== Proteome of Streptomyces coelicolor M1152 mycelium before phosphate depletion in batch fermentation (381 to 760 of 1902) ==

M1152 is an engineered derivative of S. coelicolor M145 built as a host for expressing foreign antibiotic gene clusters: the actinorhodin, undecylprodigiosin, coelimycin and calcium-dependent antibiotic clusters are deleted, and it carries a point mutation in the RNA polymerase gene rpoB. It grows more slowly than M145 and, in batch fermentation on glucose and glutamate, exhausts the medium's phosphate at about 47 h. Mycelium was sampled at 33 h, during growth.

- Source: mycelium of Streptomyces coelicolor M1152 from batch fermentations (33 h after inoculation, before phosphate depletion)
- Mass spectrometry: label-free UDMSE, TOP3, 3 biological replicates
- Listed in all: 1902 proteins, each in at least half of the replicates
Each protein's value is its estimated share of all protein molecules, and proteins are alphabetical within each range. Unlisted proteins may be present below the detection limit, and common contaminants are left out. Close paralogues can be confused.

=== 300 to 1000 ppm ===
gene_or_accession	protein
afsQ1	Transcriptional regulatory protein AfsQ1
apeB	Probable M18 family aminopeptidase 2
arc	Proteasome-associated ATPase
argC	N-acetyl-gamma-glutamyl-phosphate reductase
argJ	Arginine biosynthesis bifunctional protein ArgJ
aroB	3-dehydroquinate synthase
asnO	L-asparagine oxygenase
bfr	Bacterioferritin
carA	Carbamoyl phosphate synthase small chain
carB	Carbamoyl phosphate synthase large chain
csd	Probable cysteine desulfurase
cysA	Putative cystathionine gamma-lyase
dapA2	4-hydroxy-tetrahydrodipicolinate synthase 2
dapB	4-hydroxy-tetrahydrodipicolinate reductase
der	GTPase Der
dxs1	1-deoxy-D-xylulose-5-phosphate synthase 1
ectB	Diaminobutyrate--2-oxoglutarate transaminase
fabH1	Beta-ketoacyl-[acyl-carrier-protein] synthase III 1
fumC	Fumarate hydratase class II
gcvP	Glycine dehydrogenase (decarboxylating)
glkA	Glucokinase
glyA	Serine hydroxymethyltransferase
grpE	Protein GrpE
guaA	GMP synthase [glutamine-hydrolyzing]
hisG	ATP phosphoribosyltransferase
hisS	Histidine--tRNA ligase
hrdB	RNA polymerase principal sigma factor HrdB
ispH	4-hydroxy-3-methylbut-2-enyl diphosphate reductase
khpA	RNA-binding protein KhpA
leuC	3-isopropylmalate dehydratase large subunit
leuS	Leucine--tRNA ligase
lgt1	Phosphatidylglycerol--prolipoprotein diacylglyceryl transferase 1
lipA	Lipoyl synthase
lysS	Lysine--tRNA ligase
mca	Mycothiol S-conjugate amidase
metG	Methionine--tRNA ligase
mqnC	Cyclic dehypoxanthine futalosine synthase
mqnE	Aminodeoxyfutalosine synthase
mshC	L-cysteine:1D-myo-inositol 2-amino-2-deoxy-alpha-D-glucopyranoside ligase
msrA	Peptide methionine sulfoxide reductase MsrA
murG	UDP-N-acetylglucosamine--N-acetylmuramyl-(pentapeptide) pyrophosphoryl-undecaprenol N-acetylglucosamine transferase
mutM	Formamidopyrimidine-DNA glycosylase
nadA	Quinolinate synthase
nadE	NH(3)-dependent NAD(+) synthetase
pafA	Pup--protein ligase
pat	Aromatic amino acid aminotransferase
pepP2	Xaa-Pro aminopeptidase 2
pfkA2	ATP-dependent 6-phosphofructokinase 2
pgi2	Glucose-6-phosphate isomerase 2
pheS	Phenylalanine--tRNA ligase alpha subunit
prfB	Peptide chain release factor 2
ptsI	Phosphoenolpyruvate-protein phosphotransferase
pup	Prokaryotic ubiquitin-like protein Pup
purC	Phosphoribosylaminoimidazole-succinocarboxamide synthase
purD	Phosphoribosylamine--glycine ligase
pyrC	Dihydroorotase
pyrG	CTP synthase
qcrA	Cytochrome bc1 complex Rieske iron-sulfur subunit
rbpA	RNA polymerase-binding protein RbpA
ribH	6,7-dimethyl-8-ribityllumazine synthase
rnc	Ribonuclease 3
rph	Ribonuclease PH
rpmF1	Large ribosomal subunit protein bL32A
SCO0137	possible sugar-transport protein
SCO0198	UspA domain-containing protein
SCO0208	pyruvate phosphate dikinase
SCO0217	nitrate reductase beta chain NarH2
SCO0387	putative bi-domain oxidoreductase
SCO0395	putative epimerase/dehydratase
SCO0472	putative secreted protein
SCO0494	putative iron-siderophore binding lipoprotein
SCO0512	putative regulatory protein
SCO0604	Lipase
SCO0679	Uncharacterized protein
SCO0741	putative oxidoreductase
SCO0804	PIG-L family deacetylase
SCO0821	putative threonine dehydratase
SCO0852	putative aldolase
SCO0884	probable oxidoreductase
SCO0888	putative secreted protein
SCO0917	putative oxygenase
SCO0923	putative reductase flavoprotein subunit
SCO0975	6-phosphogluconate 1-dehydrogenase
SCO0999	superoxide dismutase
SCO1073	putative hydrogenase
SCO1074	putative peptidase
SCO1086	Transglutaminase-like domain-containing protein
SCO1116	Secreted protein
SCO1174	Probable aldehyde dehydrogenase
SCO1213	conserved hypothetical protein
SCO1229	putative reductase
SCO1250	putative acetyltransferase
SCO1251	putative integral membrane protein
SCO1296	DUF885 domain-containing protein
SCO1346	putative 3-oxoacyl-[acyl-carrier protein] reductase
SCO1366	Transcription regulator PadR N-terminal domain-containing protein
SCO1384	FHA domain-containing protein
SCO1423	putative glycosyl transferase.
SCO1530	HIT domain-containing protein
SCO1546	putative aminotransferase
SCO1548	Transcription factor zinc-finger domain-containing protein
SCO1557	putative lipoprotein
SCO1563	putative acetyltransferase
SCO1565	putative glycerophosphoryl diester phosphodiesterase
SCO1591	putative 3-hydroxyacyl-CoA dehydrogenase
SCO1655	putative lipoprotein oligopeptide binding protein
SCO1666	putative phosphatase
SCO1676	putative peptidase
SCO1701	putative acyl-CoA dehydrogenase
SCO1772	putative partitioning or sporulation protein
SCO1773	putative L-alanine dehydrogenase
SCO1796	putative secreted protein
SCO1806	putative ABC transporter ATP-binding protein
SCO1808	Phosphoserine phosphatase
SCO1831	putative oxidoreductase
SCO1836	putative stress-like protein
SCO1895	Probable 5-dehydro-4-deoxyglucarate dehydratase 1
SCO1903	putative transport associated protein
SCO1924	SUF system FeS cluster assembly SufBD core domain-containing protein
SCO1931	Nucleotidyltransferase
SCO1937	putative glucose-6-phosphate 1-dehydrogenase
SCO1952	Nucleotide-binding protein SCO1952
SCO2014	pyruvate kinase
SCO2018	putative aminopeptidase
SCO2045	Mycothiol-dependent maleylpyruvate isomerase metal-binding domain-containing protein
SCO2067	putative membrane protein
SCO2077	Cell wall synthesis protein Wag31
SCO2105	putative transcriptional regulatory protein
SCO2129	Coenzyme Q-binding protein COQ10 START domain-containing protein
SCO2225	putative isomerase
SCO2262	putative oxidoreductase
SCO2366	putative integral membrane protein
SCO2370	DUF3052 domain-containing protein
SCO2387	malonyl CoA:acyl carrier protein malonyltransferase
SCO2447	Trypsin-co-occurring domain-containing protein
SCO2513	HTH cro/C1-type domain-containing protein
SCO2532	PhoH-like protein
SCO2582	Peptidase M48 domain-containing protein
SCO2590	putative glycosyltransferase
SCO2593	Uncharacterized protein
SCO2606	hypothetical protein
SCO2616	putative membrane protein
SCO2627	putative sugar-phosphate isomerase
SCO2785	conserved hypothetical protein
SCO2879	putative membrane protein
SCO2880	conserved hypothetical protein SCE6.17.
SCO2884	putative cytochrome P450.
SCO2900	putative membrane protein.
SCO2901	thioredoxin-dependent peroxiredoxin
SCO2913	CysO-cysteine peptidase
SCO2968	putative cell division protein
SCO2969	cell division ATP-binding protein
SCO2988	UDP-glucose 4-epimerase
SCO3008	putative two-component system response regulator
SCO3025	mannose-6-phosphate isomerase
SCO3052	putative UDP-glucose 6-dehydrogenase
SCO3059	phosphoribosylaminoimidazole carboxylase catalytic subunit PurE
SCO3062	putative two-component system histidine kinase
SCO3110	putative ABC transport system integral membrane protein
SCO3146	putative secreted protein
SCO3286	putative secreted protein
SCO3317	putative uroporphyrin-III C- methyltransferase/uroporphyrinogen-III synthase
SCO3337	pyrroline-5-carboxylate reductase
SCO3407	Zinc-dependent metalloprotease
SCO3505	putative secreted substrate binding protein
SCO3542	integral membrane protein with kinase activity
SCO3606	putative regulator
SCO3610	putative peptide hydrolase
SCO3622	putative aminotransferase
SCO3633	putative ABC transporter ATP-binding protein
SCO3647	DUF3151 domain-containing protein
SCO3816	putative branched-chain alpha keto acid dehydrogenase E1 beta subunit
SCO3823	putative quinone oxidoreductase
SCO3835	putative dehydrogenase
SCO3845	putative protein phosphatase
SCO3848	Probable serine/threonine-protein kinase SCO3848
SCO3884	conserved hypothetical protein
SCO3896	putative RNA nucleotidyltransferase
SCO3897	Uncharacterized protein
SCO3904	Peptidoglycan bridge formation glycyltransferase FemX
SCO3974	DUF5926 domain-containing protein
SCO3977	putative protease (putative secreted protein)
SCO3998	Pyrrolo-quinoline quinone repeat domain-containing protein
SCO4013	putative secreted penicillin-binding protein
SCO4087	phosphoribosylformylglycinamidine cyclo-ligase
SCO4228	putative phosphate transport system regulator
SCO4231	putative lipoprotein
SCO4268	Pentapeptide repeat-containing protein
SCO4298	putative carboxylesterase
SCO4314	Mycothiol-dependent maleylpyruvate isomerase metal-binding domain-containing protein
SCO4394	iron repressor
SCO4439	putative D-alanyl-D-alanine carboxypeptidase
SCO4470	putative phosphoglycerate mutase
SCO4559	putative electron transfer oxidoreductase
SCO4580	putative fumarylacetoacetase
SCO4584	putative membrane protein
SCO4594	putative oxidoreductase
SCO4595	putative oxidoreductase
SCO4644	Putative adenosine/adenine deaminase
SCO4651	Putative lipoprotein SCO4651
SCO4732	putative membrane protein
SCO4758	Methyltransferase domain-containing protein
SCO4895	putative ECF sigma factor
SCO4912	putative aldehyde dehydrogenase
SCO4913	putative aldehyde dehydrogenase
SCO4919	putative oxidoreductase
SCO4920	putative deoR-family transcriptional regulator
SCO4926	propionyl-CoA carboxylase complex B subunit
SCO4992	Uncharacterized protein
SCO5061	putative ATP/GTP binding protein
SCO5079	conserved hypothetical protein
SCO5101	SPOR domain-containing protein
SCO5104	PAS domain-containing protein
SCO5122	putative peptidase
SCO5152	putative ATP-binding protein
SCO5167	Ferritin-like domain-containing protein
SCO5195	TerD domain-containing protein
SCO5196	AIM24 family protein
SCO5199	Zinc-dependent metalloprotease
SCO5204	UPF0182 protein SCO5204
SCO5249	putative nucleotide-binding protein
SCO5262	putative dehydrogenase
SCO5354	homoserine dehydrogenase
SCO5381	Corrinoid adenosyltransferase
SCO5385	putative 3-hydroxybutyryl-coA dehydrogenase
SCO5397	large Ala/Glu-rich protein
SCO5419	putative thioredoxin
SCO5464	Unknown Entry
SCO5479	oligopeptide ABC transporter ATP-binding protein
SCO5480	oligopeptide ABC transporter ATP-binding protein
SCO5491	Cytokinin riboside 5'-monophosphate phosphoribohydrolase
SCO5513	acetolactate synthase small subunit
SCO5540	putative membrane protein SC1C2.21c
SCO5580	putative prokaryotic docking protein
SCO5655	putative aminotransferase
SCO5657	aldehyde dehydrogenase
SCO5704	putative transcriptional termination/antitermination factor
SCO5822	putative DNA gyrase subunit B
SCO5843	Phosphodiesterase
SCO5971	Luciferase-like domain-containing protein
SCO6026	fatty acid oxidation complex alpha-subunit
SCO6034	Glycosyltransferase family 2 protein
SCO6062	putative ABC transporter ATP-binding subunit
SCO6091	putative integral membrane protein
SCO6098	sulfate adenylyltransferase subunit 2
SCO6148	Radical SAM protein
SCO6216	Acyl-CoA thioesterase
SCO6264	reductase
SCO6408	clp protease ATP binding subunit
SCO6466	putative transferase
SCO6493	VOC domain-containing protein
SCO6622	putative ATP/GTP binding protein
SCO6661	glucose-6-phosphate 1-dehydrogenase
SCO6753	putative nucleotide sugar-1-phosphate transferase
SCO6766	Radical SAM core domain-containing protein
SCO7102	Uncharacterized protein
SCO7231	putative two-component system sensor kinase.
SCO7271	putative ion channel subunit
SCO7286	putative oxidoreducatse
SCO7324	putative regulatory protein
SCO7356	oxidoreductase.
SCO7404	SAM-dependent methyltransferase
SCO7443	phosphoglucomutase.
SCO7464	hypothetical protein
SCO7523	putative chaperone
SCO7536	putative integral membrane protein.
SCO7617	SAM-dependent methyltransferase
SCO7652	putative acetyltransferase
SCO7655	putative oxidoreductase
secY	Protein translocase subunit SecY
serS	Serine--tRNA ligase
trpC1	Indole-3-glycerol phosphate synthase 1
trpD1	Anthranilate phosphoribosyltransferase 1
trpS2	Tryptophan--tRNA ligase 2
trxA	Thioredoxin 1
uvrA	UvrABC system protein A
yidC	Membrane protein insertase YidC

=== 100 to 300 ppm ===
gene_or_accession	protein_name
ackA	Acetate kinase
cimA	(R)-citramalate synthase
cmk	Cytidylate kinase
cysS	Cysteine--tRNA ligase
fmt	Methionyl-tRNA formyltransferase
glmM	Phosphoglucosamine mutase
glnA2	Gamma-glutamylpolyamine synthetase GlnA2
hemE	Uroporphyrinogen decarboxylase
hemL	Glutamate-1-semialdehyde 2,1-aminomutase
ileS	Isoleucine--tRNA ligase
proA	Gamma-glutamyl phosphate reductase
pta	Phosphate acetyltransferase
recA	Protein RecA
rimP	Ribosome maturation factor RimP
rsmG	Ribosomal RNA small subunit methyltransferase G
SCO0201	putative integral membrane protein SCJ12.13c
SCO0222	putative acetyltransferase
SCO0233	putative DNA-binding protein
SCO0396	DUF4910 domain-containing protein
SCO0493	putative ABC-transporter transmembrane protein
SCO0616	Glycoside hydrolase family 65 protein
SCO0769	putative aldo/keto reductase
SCO1123	Uncharacterized protein
SCO1337	putative oxidoreductase
SCO1345	putative 3-oxoacyl-[acyl-carrier protein] reductase
SCO1388	putative mannose-1-phosphate guanyltransferase
SCO1405	putative heat shock protein (hsp90-family)
SCO1545	putative acetyltransferase
SCO1554	putative nicotinate-nucleotide- dimethylbenzimidazole phosphoribosyltransferase
SCO1622	5'-3' exonuclease
SCO1627	putative ATP-GTP binding protein
SCO1661	putative glycerol-3-phosphate dehydrogenase
SCO1850	putative chelatase
SCO2003	DNA polymerase I
SCO2011	putative branched chain amino acid transport ATP- binding protein
SCO2121	putative two-component system sensor kinase
SCO2182	putative gntR-family transcriptional regulator
SCO2494	putative pyruvate phosphate dikinase
SCO2780	putative secreted protein
SCO2837	putative secreted protein.
SCO2910	putative cysteine synthase
SCO2917	Nicotinate phosphoribosyltransferase
SCO2949	UDP-N-acetylglucosamine transferase
SCO3058	putative dipeptidase
SCO3077	putative cystathionine beta-synthase
SCO3089	putative ABC transporter ATP-binding protein
SCO3157	putative penicillin-binding protein (putative secreted protein)
SCO3187	Putative regulatory protein FmdB zinc ribbon domain-containing protein
SCO3275	putative merR-family transcriptional regulator
SCO3342	putative glycine-rich secreted protein
SCO3372	putative large ATP-binding protein
SCO3381	nicotinate-nucleotide pyrophophorylase
SCO3421	HTH cro/C1-type domain-containing protein
SCO3617	DUF5063 domain-containing protein
SCO3815	putative dihydrolipoamide acyltransferase component
SCO3817	putative branched-chain alpha keto acid dehydrogenase E1 alpha subunit
SCO3818	putative two-component system response transcriptional regulator
SCO3857	putative regulatory protein
SCO3887	putative partitioning or sporulation protein
SCO3950	Hydrolase
SCO3951	Luciferase-like domain-containing protein
SCO3962	prephenate dehydratase
SCO4026	putative ATP binding protein
SCO4173	Uncharacterized protein
SCO4290	putative possible trehalose-phosphate synthase
SCO4471	putative secreted protein
SCO4498	putative proton transport protein
SCO4534	putative membrane protein
SCO4699	putative Rhs protein
SCO4858	putative succinate dehydrogenase membrane subunit
SCO4963	putative ABC transporter ATP-binding protein
SCO5197	AIM24 family protein
SCO5289	putative two component sensor kinase
SCO5444	putative glycogen phosphorylase
SCO5537	putative ATP/GTP binding protein
SCO5552	putative regulator
SCO5584	nitrogen regulatory protein P-II
SCO5590	Uncharacterized protein
SCO5651	Rossmann fold nucleotide-binding protein
SCO5711	probable riboflavin kinase (FAD synthetase)
SCO5725	ESAT-6-like protein
SCO5747	putative regulatory protein
SCO5748	putative sensory histidine kinase
SCO5869	DUF3710 domain-containing protein
SCO5998	putative UDP-N-acetylglucosamine transferase
SCO6011	probable ABC-type transmembrane transport protein
SCO6041	putative protoporphyrinogen oxidase
SCO6065	putative secreted substrate-binding protein
SCO6225	putative secreted protein
SCO6341	putative exonuclease
SCO6418	Carbohydrate-binding/sugar hydrolysis domain-containing protein
SCO6431	putative peptide synthase
SCO6456	putative hydrolytic protein
SCO6606	SAM-dependent methyltransferase
SCO6717	putative acyl-[acyl-carrier protein] desaturase
SCO6745	SalK
SCO6979	probable solute-binding lipoprotein.
SCO7066	2_4-dienoyl-CoA reductase
SCO7417	putative cytochrome P450-family protein.
SCO7486	putative ROK-family transcriptional regulator
thiE	Thiamine-phosphate synthase
trpB	Tryptophan synthase beta chain
uvrB	UvrABC system protein B